Title: pnpt1 (polyribonucleotide nucleotidyltransferase) in Danio rerio

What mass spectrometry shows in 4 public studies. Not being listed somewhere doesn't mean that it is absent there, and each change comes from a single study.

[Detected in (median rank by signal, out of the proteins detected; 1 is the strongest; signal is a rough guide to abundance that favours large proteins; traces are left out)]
PAC2 cells	#850 of 6400 (1 study)
sperm	#830 of 4700 (1 study)
liver	#1500 of 5200 (1 study)
embryo	#3500 of 7700 (1 study)